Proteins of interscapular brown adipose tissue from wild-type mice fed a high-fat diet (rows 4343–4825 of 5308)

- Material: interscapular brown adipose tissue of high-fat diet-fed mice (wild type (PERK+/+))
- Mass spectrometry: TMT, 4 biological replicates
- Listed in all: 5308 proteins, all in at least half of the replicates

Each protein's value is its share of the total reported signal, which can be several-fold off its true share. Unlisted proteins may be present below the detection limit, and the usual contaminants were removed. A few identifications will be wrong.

4343. Arhgef17 [Q80U35]; 36 ppm
4344. Vma12 [Q5SYH2]; 36 ppm
4345. Txnl4a [P83877]; 36 ppm
4346. Snx21 [Q3UR97]; 36 ppm
4347. Otud7b [B2RUR8]; 36 ppm
4348. Map4k2 [Q61161]; 36 ppm
4349. Amfr [Q9R049]; 36 ppm
4350. Hexim1 [Q8R409]; 36 ppm
4351. Tomm7 [Q9D173]; 36 ppm
4352. Ranbp10 [Q6VN19]; 36 ppm
4353. Uckl1 [Q91YL3]; 36 ppm
4354. Zc3h4 [Q6ZPZ3]; 36 ppm
4355. Fam89b [Q9QUI1]; 36 ppm
4356. Dcxr [Q91X52]; 36 ppm
4357. Cdk7 [Q03147]; 36 ppm
4358. Eml4 [Q3UMY5]; 36 ppm
4359. Xpot [Q9CRT8]; 36 ppm
4360. Lztfl1 [Q9JHQ5]; 36 ppm
4361. Krr1 [Q8BGA5]; 36 ppm
4362. Dhx16 [G3X8X0]; 36 ppm
4363. Trub1 [Q8C0D0]; 36 ppm
4364. Cd151 [O35566]; 36 ppm
4365. Eef1a2 [P62631]; 35 ppm
4366. Dhrs3 [O88876]; 35 ppm
4367. Pcyt2 [Q922E4]; 35 ppm
4368. B4gat1 [Q8BWP8]; 35 ppm
4369. Gng7 [Q61016]; 35 ppm
4370. Dhrs13 [Q5SS80]; 35 ppm
4371. Mterf4 [Q8BVN4]; 35 ppm
4372. Tbxas1 [P36423]; 35 ppm
4373. Tcea1 [P10711]; 35 ppm
4374. Tmco1 [Q921L3]; 35 ppm
4375. Atp6ap1 [Q9R1Q9]; 35 ppm
4376. Fbxl20 [Q9CZV8]; 35 ppm
4377. Abca9 [Q8K449]; 35 ppm
4378. Ptpn9 [O35239]; 35 ppm
4379. Mrps25 [Q9D125]; 35 ppm
4380. Cd34 [Q64314]; 35 ppm
4381. Cept1 [Q8BGS7]; 35 ppm
4382. Mrps18b [Q99N84]; 35 ppm
4383. Marchf5 [Q3KNM2]; 35 ppm
4384. Apoa2 [P09813]; 35 ppm
4385. Trit1 [Q80UN9]; 35 ppm
4386. Gpkow [Q56A08]; 35 ppm
4387. Srr [Q9QZX7]; 35 ppm
4388. Alg1 [Q921Q3]; 35 ppm
4389. Abca8a [Q8K442]; 35 ppm
4390. Col6a6 [Q8C6K9]; 34 ppm
4391. Cnot10 [Q8BH15]; 34 ppm
4392. Lrrc1 [Q80VQ1]; 34 ppm
4393. Mif [P34884]; 34 ppm
4394. Bscl2 [Q9Z2E9]; 34 ppm
4395. Abcf1 [Q6P542]; 34 ppm
4396. Ensa [P60840]; 34 ppm
4397. Slc25a40 [Q8BGP6]; 34 ppm
4398. Trappc6b [Q9D289]; 34 ppm
4399. Filip1l [Q6P6L0]; 34 ppm
4400. Aptx [Q7TQC5]; 34 ppm
4401. Stx16 [Q8BVI5]; 34 ppm
4402. Shpk [Q9D5J6]; 34 ppm
4403. Tnnt3 [Q9QZ47]; 34 ppm
4404. Opa3 [Q505D7]; 34 ppm
4405. Arhgap12 [Q8C0D4]; 34 ppm
4406. Irag1 [Q9WUX5]; 34 ppm
4407. Ip6k1 [Q6PD10]; 34 ppm
4408. Agap3 [Q8VHH5]; 34 ppm
4409. Acsm5 [Q8BGA8]; 34 ppm
4410. Ccdc85a [Q5SP85]; 34 ppm
4411. Rabif [Q91X96]; 34 ppm
4412. Sar1a [Q99JZ4]; 34 ppm
4413. Papln [Q9EPX2]; 34 ppm
4414. Prr14 [Q7TPN9]; 34 ppm
4415. P01664 – Ig kappa chain V-III region CBPC 101; 34 ppm
4416. Rps6kb1 [Q8BSK8]; 34 ppm
4417. Slc28a2 [O88627]; 34 ppm
4418. Parn [Q8VDG3]; 34 ppm
4419. Smyd5 [Q3TYX3]; 34 ppm
4420. Smad3 [Q8BUN5]; 34 ppm
4421. Bcar3 [Q9QZK2]; 34 ppm
4422. Mgam [B5THE2]; 34 ppm
4423. Sdhaf1 [Q3U276]; 34 ppm
4424. Msi2 [Q920Q6]; 34 ppm
4425. Zmynd8 [A2A482]; 34 ppm
4426. Cbx5 [Q61686]; 34 ppm
4427. Pcbd1 [P61458]; 34 ppm
4428. C9orf72 [Q6DFW0]; 34 ppm
4429. Tmx2 [Q9D710]; 34 ppm
4430. Cwc15 [Q9JHS9]; 34 ppm
4431. Selenow [P63300]; 34 ppm
4432. Glyctk [Q8QZY2]; 33 ppm
4433. Sfr1 [Q8BP27]; 33 ppm
4434. Tubb3 [Q9ERD7]; 33 ppm
4435. Gp1ba [O35930]; 33 ppm
4436. Akap7 [Q7TN79]; 33 ppm
4437. F5 [O88783]; 33 ppm
4438. Tcaf2 [Q921K8]; 33 ppm
4439. Coa3 [Q9D2R6]; 33 ppm
4440. Fam107b [Q3TGF2]; 33 ppm
4441. Clec1a [Q8BWY2]; 33 ppm
4442. Cdk13 [Q69ZA1]; 33 ppm
4443. Polg [P54099]; 33 ppm
4444. Mrpl48 [E9QPQ8]; 33 ppm
4445. Kpna2 [P52293]; 33 ppm
4446. Rbmx [Q9WV02]; 33 ppm
4447. Ly6a [P05533]; 33 ppm
4448. Focad [A2AKG8]; 33 ppm
4449. Habp4 [Q9JKS5]; 33 ppm
4450. Fmnl3 [Q6ZPF4]; 33 ppm
4451. AI607873 [D3Z2E7]; 33 ppm
4452. Tsc2 [Q61037]; 33 ppm
4453. Frem3 [Q5H8B9]; 33 ppm
4454. Pabpn1 [Q8CCS6]; 33 ppm
4455. Pikfyve [Q9Z1T6]; 33 ppm
4456. Ppip5k2 [Q6ZQB6]; 33 ppm
4457. Tgm4 [Q8BZH1]; 33 ppm
4458. S1pr1 [O08530]; 33 ppm
4459. Alkbh3 [Q8K1E6]; 33 ppm
4460. Wdr20 [Q9D5R2]; 33 ppm
4461. Hnrnpdl [Q9Z130]; 33 ppm
4462. Akap5 [D3YVF0]; 33 ppm
4463. Vps52 [Q8C754]; 33 ppm
4464. Eif3g [Q9Z1D1]; 33 ppm
4465. Gtf2f1 [Q3THK3]; 32 ppm
4466. Dpy19l1 [A6X919]; 32 ppm
4467. Tfb1m [Q8JZM0]; 32 ppm
4468. Smarcd1 [Q61466]; 32 ppm
4469. Specc1l [Q2KN98]; 32 ppm
4470. Hdhd5 [Q91WM2]; 32 ppm
4471. Mfap1 [Q9CQU1]; 32 ppm
4472. Herc2 [Q4U2R1]; 32 ppm
4473. Actr8 [Q8R2S9]; 32 ppm
4474. Mtss1 [Q8R1S4]; 32 ppm
4475. Fbp2 [P70695]; 32 ppm
4476. Rbm19 [Q8R3C6]; 32 ppm
4477. Isoc2b [Q9DCC7]; 32 ppm
4478. Rbm45 [Q8BHN5]; 32 ppm
4479. Tmx4 [Q8C0L0]; 32 ppm
4480. Smg1 [Q8BKX6]; 32 ppm
4481. Gfod1 [Q3UHD2]; 32 ppm
4482. Tmem177 [Q8BPE4]; 32 ppm
4483. Tpst2 [O88856]; 32 ppm
4484. Eif2b5 [Q8CHW4]; 32 ppm
4485. Plcl1 [Q3USB7]; 32 ppm
4486. Snrpc [Q62241]; 32 ppm
4487. Dnajc10 [Q9DC23]; 32 ppm
4488. Cend1 [Q9JKC6]; 32 ppm
4489. Ppp1r13b [Q62415]; 32 ppm
4490. Selenot [P62342]; 32 ppm
4491. P04940 – Ig kappa chain V-VI region NQ2-17.4.1; 32 ppm
4492. Mbnl1 [Q9JKP5]; 32 ppm
4493. Pi16 [Q9ET66]; 32 ppm
4494. Mrpl23 [O35972]; 32 ppm
4495. Irak4 [Q8R4K2]; 32 ppm
4496. Tnfaip8 [Q921Z5]; 32 ppm
4497. Kif13a [Q9EQW7]; 31 ppm
4498. Exoc3 [Q6KAR6]; 31 ppm
4499. Keap1 [Q9Z2X8]; 31 ppm
4500. Tapbpl [Q8VD31]; 31 ppm
4501. Tmem9b [Q9JJR8]; 31 ppm
4502. Kif3a [P28741]; 31 ppm
4503. Mkrn2 [Q9ERV1]; 31 ppm
4504. Sardh [Q99LB7]; 31 ppm
4505. Prelid1 [Q8R107]; 31 ppm
4506. Virma [A2AIV2]; 31 ppm
4507. Wdr12 [Q9JJA4]; 31 ppm
4508. Ston1 [Q8CDJ8]; 31 ppm
4509. Trio [Q0KL02]; 31 ppm
4510. Myl4 [P09541]; 31 ppm
4511. Cadm2 [Q8BLQ9]; 31 ppm
4512. Pank3 [Q8R2W9]; 31 ppm
4513. Utp20 [Q5XG71]; 31 ppm
4514. Fndc3a [Q8BX90]; 31 ppm
4515. Cnpy4 [Q8BQ47]; 31 ppm
4516. Maco1 [Q7TQE6]; 31 ppm
4517. Dpp7 [Q9ET22]; 31 ppm
4518. Otud6b [Q8K2H2]; 31 ppm
4519. Tbk1 [Q9WUN2]; 31 ppm
4520. Cdk9 [Q99J95]; 31 ppm
4521. Thbd [P15306]; 31 ppm
4522. Syne3 [Q4FZC9]; 31 ppm
4523. Fam13a [Q8BGI4]; 31 ppm
4524. Gatc [Q8CBY0]; 31 ppm
4525. Klhdc4 [Q921I2]; 31 ppm
4526. Mtmr12 [Q80TA6]; 31 ppm
4527. Ptgs1 [P22437]; 31 ppm
4528. Glce [Q9EPS3]; 31 ppm
4529. Tmem214 [Q8BM55]; 31 ppm
4530. Mup6 [P02762]; 31 ppm
4531. Aamp [J3QN89]; 31 ppm
4532. Rabep2 [Q91WG2]; 31 ppm
4533. Ints4 [Q8CIM8]; 31 ppm
4534. Psmg1 [Q9JK23]; 30 ppm
4535. Ankle2 [Q6P1H6]; 30 ppm
4536. Cd9 [P40240]; 30 ppm
4537. Coa6 [Q8BGD8]; 30 ppm
4538. Pum2 [Q80U58]; 30 ppm
4539. Slc24a3 [Q99PD7]; 30 ppm
4540. Procr [Q64695]; 30 ppm
4541. P06330 – Ig heavy chain V region AC38 205.12; 30 ppm
4542. Smug1 [Q6P5C5]; 30 ppm
4543. Snrk [Q8VDU5]; 30 ppm
4544. Nsun4 [Q9CZ57]; 30 ppm
4545. Foxo1 [Q9R1E0]; 30 ppm
4546. L1cam [A2AFG7]; 30 ppm
4547. Tab1 [Q8CF89]; 30 ppm
4548. Pym1 [Q8CHP5]; 30 ppm
4549. Trappc5 [Q9CQA1]; 30 ppm
4550. Nat8l [Q3UGX3]; 30 ppm
4551. Cyp51a1 [Q8K0C4]; 30 ppm
4552. Ctsf [Q9R013]; 30 ppm
4553. Creb1 [Q01147]; 30 ppm
4554. Rfk [Q8CFV9]; 30 ppm
4555. Cd48 [P18181]; 30 ppm
4556. Rap2c [Q8BU31]; 30 ppm
4557. Ric1 [Q69ZJ7]; 30 ppm
4558. Tox3 [Q80W03]; 30 ppm
4559. Tacc2 [E9Q8T1]; 30 ppm
4560. Sting1 [Q3TBT3]; 30 ppm
4561. Anapc5 [Q8BTZ4]; 30 ppm
4562. Rpl39 [P62892]; 30 ppm
4563. Rnaseh2b [Q80ZV0]; 30 ppm
4564. Mrpl54 [Q9CPW3]; 30 ppm
4565. Mgat2 [Q921V5]; 30 ppm
4566. Smndc1 [Q8BGT7]; 30 ppm
4567. Znf326 [O88291]; 29 ppm
4568. Snu13 [Q9D0T1]; 29 ppm
4569. Csrp3 [P50462]; 29 ppm
4570. Slc48a1 [Q9D8M3]; 29 ppm
4571. Thnsl1 [Q8BH55]; 29 ppm
4572. Apoc3 [P33622]; 29 ppm
4573. Pacsin3 [Q99JB8]; 29 ppm
4574. Polr2d [Q9D7M8]; 29 ppm
4575. Plekha2 [Q9ERS5]; 29 ppm
4576. Tax1bp3 [Q9DBG9]; 29 ppm
4577. Tbl1xr1 [Q8BHJ5]; 29 ppm
4578. Wipf3 [P0C7L0]; 29 ppm
4579. Tgfbr3 [O88393]; 29 ppm
4580. Pdcd11 [Q6NS46]; 29 ppm
4581. Nfkb1 [P25799]; 29 ppm
4582. Pmvk [Q9D1G2]; 29 ppm
4583. Zdhhc17 [Q80TN5]; 29 ppm
4584. Acy1 [Q99JW2]; 29 ppm
4585. Me2 [Q99KE1]; 29 ppm
4586. Tmem38b [Q9DAV9]; 29 ppm
4587. Ric3 [Q8BPM6]; 29 ppm
4588. Filip1 [Q9CS72]; 29 ppm
4589. Aqr [Q8CFQ3]; 29 ppm
4590. Vamp3 [P63024]; 29 ppm
4591. Ociad2 [Q9D8W7]; 29 ppm
4592. Daam2 [Q80U19]; 29 ppm
4593. Cog6 [Q8R3I3]; 29 ppm
4594. Camk1 [Q91YS8]; 28 ppm
4595. Caap1 [Q8VDY9]; 28 ppm
4596. Rb1cc1 [Q9ESK9]; 28 ppm
4597. Wdr77 [Q99J09]; 28 ppm
4598. Rps14 [P62264]; 28 ppm
4599. Nol3 [Q9D1X0]; 28 ppm
4600. Ppwd1 [Q8CEC6]; 28 ppm
4601. Ephb4 [P54761]; 28 ppm
4602. Igsf8 [Q8R366]; 28 ppm
4603. Qsox1 [Q8BND5]; 28 ppm
4604. Elof1 [P60003]; 28 ppm
4605. Khk [E9Q1Q9]; 28 ppm
4606. Lhpp [Q9D7I5]; 28 ppm
4607. Loxl2 [P58022]; 28 ppm
4608. Dstyk [Q6XUX1]; 28 ppm
4609. Trip6 [Q9Z1Y4]; 28 ppm
4610. Taf6 [Q62311]; 28 ppm
4611. Smtnl1 [Q99LM3]; 28 ppm
4612. Dph3 [Q8K0W9]; 28 ppm
4613. Ltf [P08071]; 28 ppm
4614. Dnajc9 [Q91WN1]; 28 ppm
4615. Tmem87b [Q8BKU8]; 28 ppm
4616. Fcgrt [Q61559]; 28 ppm
4617. Dmxl1 [Q6PNC0]; 28 ppm
4618. Gpx7 [Q99LJ6]; 28 ppm
4619. Psmb10 [O35955]; 28 ppm
4620. Sumo1 [P63166]; 28 ppm
4621. Impact [O55091]; 27 ppm
4622. Pdlim3 [O70209]; 27 ppm
4623. Hps5 [P59438]; 27 ppm
4624. Exosc4 [Q921I9]; 27 ppm
4625. Mpv17l2 [Q8VIK2]; 27 ppm
4626. Micu1 [Q8VCX5]; 27 ppm
4627. Pakap [O54931]; 27 ppm
4628. Itih3 [Q61704]; 27 ppm
4629. Arl4a [P61213]; 27 ppm
4630. Fbxo6 [Q9QZN4]; 27 ppm
4631. Dnajc21 [E9Q8D0]; 27 ppm
4632. Wdr74 [Q8VCG3]; 27 ppm
4633. Med4 [Q9CQA5]; 27 ppm
4634. Fam210b [Q9D8B6]; 27 ppm
4635. Chchd2 [Q9D1L0]; 27 ppm
4636. Sptlc2 [P97363]; 27 ppm
4637. Capn5 [O08688]; 27 ppm
4638. Leng8 [D3YWS8]; 27 ppm
4639. Tubb4a [Q9D6F9]; 27 ppm
4640. Tubg1 [P83887]; 27 ppm
4641. Mmp2 [P33434]; 27 ppm
4642. Bak1 [O08734]; 27 ppm
4643. Mthfd2l [D3YZG8]; 27 ppm
4644. Rprd2 [Q6NXI6]; 27 ppm
4645. Tpcn1 [Q9EQJ0]; 27 ppm
4646. Ddx41 [Q91VN6]; 27 ppm
4647. Nipbl [Q6KCD5]; 27 ppm
4648. Cwc27 [Q3TKY6]; 27 ppm
4649. Pggt1b [Q8BUY9]; 27 ppm
4650. Heatr5a [Q5PRF0]; 26 ppm
4651. Bop1 [P97452]; 26 ppm
4652. Sts [P50427]; 26 ppm
4653. Wdsub1 [Q9D0I6]; 26 ppm
4654. Nudt3 [Q9JI46]; 26 ppm
4655. Sh3bgrl3 [Q91VW3]; 26 ppm
4656. Ubxn7 [Q6P5G6]; 26 ppm
4657. Cd82 [P40237]; 26 ppm
4658. Ogfod1 [Q3U0K8]; 26 ppm
4659. Mical1 [Q8VDP3]; 26 ppm
4660. Rab34 [Q64008]; 26 ppm
4661. Lire1 [P11260]; 26 ppm
4662. Fut8 [Q9WTS2]; 26 ppm
4663. Iqsec2 [Q5DU25]; 26 ppm
4664. Tex10 [Q3URQ0]; 26 ppm
4665. Trrap [E9PWT1]; 26 ppm
4666. Dgkd [E9PUQ8]; 26 ppm
4667. Nt5m [Q8VCE6]; 26 ppm
4668. Sigmar1 [O55242]; 26 ppm
4669. Carmil1 [Q6EDY6]; 26 ppm
4670. Hdac6 [Q9Z2V5]; 26 ppm
4671. Flt1 [P35969]; 26 ppm
4672. Ube2f [Q9CY34]; 26 ppm
4673. R3hcc1 [Q8BSI6]; 26 ppm
4674. Eml3 [Q8VC03]; 26 ppm
4675. Surf4 [Q64310]; 26 ppm
4676. Bhmt [O35490]; 26 ppm
4677. Mttp [O08601]; 26 ppm
4678. Pgghg [Q8BP56]; 26 ppm
4679. Tmem260 [Q8BMD6]; 26 ppm
4680. Dis3l [Q8C0S1]; 26 ppm
4681. Abl1 [P00520]; 25 ppm
4682. Snx4 [Q91YJ2]; 25 ppm
4683. Was [P70315]; 25 ppm
4684. Gpr89 [Q8BS95]; 25 ppm
4685. Srsf4 [Q8VE97]; 25 ppm
4686. Ciao2a [Q9DCL2]; 25 ppm
4687. Aaas [P58742]; 25 ppm
4688. Ap2s1 [P62743]; 25 ppm
4689. Rapgef3 [Q8VCC8]; 25 ppm
4690. Il6st [Q00560]; 25 ppm
4691. Adcy9 [P51830]; 25 ppm
4692. Hdac7 [Q8C2B3]; 25 ppm
4693. Rab23 [P35288]; 25 ppm
4694. Atp7a [Q64430]; 25 ppm
4695. Ankzf1 [Q80UU1]; 25 ppm
4696. Ushbp1 [Q8R370]; 25 ppm
4697. Tmem106b [Q80X71]; 25 ppm
4698. Fkbp5 [Q64378]; 25 ppm
4699. Ptpn4 [Q9WU22]; 25 ppm
4700. Stxbp6 [Q8R3T5]; 25 ppm
4701. Abat [P61922]; 25 ppm
4702. Rnf31 [Q924T7]; 25 ppm
4703. Vti1a [O89116]; 25 ppm
4704. Babam1 [Q3UI43]; 25 ppm
4705. Map4 [F7CK47]; 25 ppm
4706. Alg9 [Q8VDI9]; 25 ppm
4707. Kif16b [B1AVY7]; 25 ppm
4708. Prmt3 [Q922H1]; 25 ppm
4709. Irgm2 [A0A140LIF8]; 25 ppm
4710. Hspb6 [Q5EBG6]; 25 ppm
4711. Extl3 [Q9WVL6]; 25 ppm
4712. Nsun6 [Q7TS68]; 25 ppm
4713. Arglu1 [Q3UL36]; 25 ppm
4714. H2-Ab1 [P14483]; 25 ppm
4715. Cfdp1 [O88271]; 24 ppm
4716. Mthfd1l [Q3V3R1]; 24 ppm
4717. H2-Q7 [P14429]; 24 ppm
4718. Rbpms2 [Q8VC52]; 24 ppm
4719. Map3k6 [Q9WTR2]; 24 ppm
4720. Trim16 [Q99PP9]; 24 ppm
4721. Cdipt [Q8VDP6]; 24 ppm
4722. P01643 – Ig kappa chain V-V region MOPC 173; 24 ppm
4723. Mcfd2 [Q8K5B2]; 24 ppm
4724. Ppp1r14a [Q91VC7]; 24 ppm
4725. Adprh [P54923]; 24 ppm
4726. Rasa4 [Q6PFQ7]; 24 ppm
4727. Dctpp1 [Q9QY93]; 24 ppm
4728. Eif3k [Q9DBZ5]; 24 ppm
4729. Hk3 [Q3TRM8]; 24 ppm
4730. Trpv2 [Q9WTR1]; 24 ppm
4731. Pip4p2 [Q9CZX7]; 24 ppm
4732. Pde3a [Q9Z0X4]; 24 ppm
4733. Arhgef18 [Q6P9R4]; 24 ppm
4734. Tdrd7 [Q8K1H1]; 24 ppm
4735. Ap1g2 [O88512]; 24 ppm
4736. Usf2 [Q64705]; 24 ppm
4737. Vasn [Q9CZT5]; 24 ppm
4738. Irf2bp2 [E9Q1P8]; 24 ppm
4739. Cnot9 [Q9JKY0]; 24 ppm
4740. Myoz2 [Q9JJW5]; 24 ppm
4741. Smyd1 [P97443]; 24 ppm
4742. Ifit3 [Q64345]; 24 ppm
4743. Crmp1 [P97427]; 24 ppm
4744. Atad2b [E9Q166]; 24 ppm
4745. Atp6v1g1 [Q9CR51]; 24 ppm
4746. Erlec1 [Q8VEH8]; 24 ppm
4747. Rhbdf1 [Q6PIX5]; 24 ppm
4748. Osmr [O70458]; 24 ppm
4749. Scaf1 [Q5U4C3]; 24 ppm
4750. Nefh [P19246]; 24 ppm
4751. Tmem14c [Q9CQN6]; 23 ppm
4752. Dok1 [P97465]; 23 ppm
4753. Srsf10 [Q9R0U0]; 23 ppm
4754. Rngtt [O55236]; 23 ppm
4755. Ero1b [Q8R2E9]; 23 ppm
4756. Cdkn1c [P49919]; 23 ppm
4757. Apaf1 [O88879]; 23 ppm
4758. Plxna2 [P70207]; 23 ppm
4759. Mrm3 [Q5ND52]; 23 ppm
4760. Chm [A2AD03]; 23 ppm
4761. Pex2 [Q91YZ5]; 23 ppm
4762. Ei24 [Q61070]; 23 ppm
4763. Nbn [Q9R207]; 23 ppm
4764. Chac2 [Q9CQG1]; 23 ppm
4765. Psmg2 [Q9EST4]; 23 ppm
4766. Wbp4 [Q61048]; 23 ppm
4767. Rab11fip2 [G3XA57]; 23 ppm
4768. Rimoc1 [Q8BR90]; 23 ppm
4769. Pttg1ip [Q8R143]; 23 ppm
4770. Ncf4 [P97369]; 22 ppm
4771. Tyw5 [A2RSX7]; 22 ppm
4772. Plekhf1 [Q3TB82]; 22 ppm
4773. Pigr [O70570]; 22 ppm
4774. Bcas2 [Q9D287]; 22 ppm
4775. Selenoh [Q3UQA7]; 22 ppm
4776. Slc2a1 [P17809]; 22 ppm
4777. Tsnax [Q9QZE7]; 22 ppm
4778. Ctsk [P55097]; 22 ppm
4779. Sema4b [Q62179]; 22 ppm
4780. Bche [Q03311]; 22 ppm
4781. Slc9a6 [A1L3P4]; 22 ppm
4782. Anapc2 [Q8BZQ7]; 22 ppm
4783. Gla [P51569]; 22 ppm
4784. Slc25a26 [Q5U680]; 22 ppm
4785. Tpk1 [Q9R0M5]; 22 ppm
4786. Tcn2 [O88968]; 22 ppm
4787. Man2b2 [O54782]; 22 ppm
4788. Ampd1 [Q3V1D3]; 22 ppm
4789. Abca8b [Q8K440]; 22 ppm
4790. Rps26 [P62855]; 22 ppm
4791. Bin2 [D3Z6Q9]; 22 ppm
4792. Itgb3 [O54890]; 22 ppm
4793. Iqsec1 [Q8R0S2]; 22 ppm
4794. Apobec2 [Q9WV35]; 22 ppm
4795. Pex7 [P97865]; 22 ppm
4796. Atxn1 [P54254]; 22 ppm
4797. Polr3e [Q9CZT4]; 22 ppm
4798. Coa8 [Q9CQW7]; 22 ppm
4799. Coq4 [Q8BGB8]; 22 ppm
4800. Ciao1 [Q99KN2]; 22 ppm
4801. Pex16 [Q91XC9]; 22 ppm
4802. Fhl3 [Q9R059]; 22 ppm
4803. Atg2a [Q6P4T0]; 22 ppm
4804. Ptbp3 [Q8BHD7]; 22 ppm
4805. Ttc39b [Q8BYY4]; 22 ppm
4806. Itga3 [Q62470]; 22 ppm
4807. Lrrc25 [Q8K1T1]; 22 ppm
4808. Dpf2 [Q61103]; 22 ppm
4809. Xrn1 [F8VQ87]; 22 ppm
4810. Myot [Q9JIF9]; 22 ppm
4811. Mepce [Q8K3A9]; 22 ppm
4812. Nrap [Q80XB4]; 22 ppm
4813. Akt1s1 [Q9D1F4]; 22 ppm
4814. Npr2 [Q6VVW5]; 22 ppm
4815. Rbm3 [O89086]; 21 ppm
4816. Ptp4a1 [Q63739]; 21 ppm
4817. Yy1 [Q00899]; 21 ppm
4818. Pals1 [Q9JLB2]; 21 ppm
4819. Ring1 [O35730]; 21 ppm
4820. Rnf113a2 [Q14B01]; 21 ppm
4821. Dph2 [Q9CR25]; 21 ppm
4822. Cox6a2 [P43023]; 21 ppm
4823. Ctr9 [Q62018]; 21 ppm
4824. Pafah1b3 [Q61205]; 21 ppm
4825. Arih2 [Q9Z1K6]; 21 ppm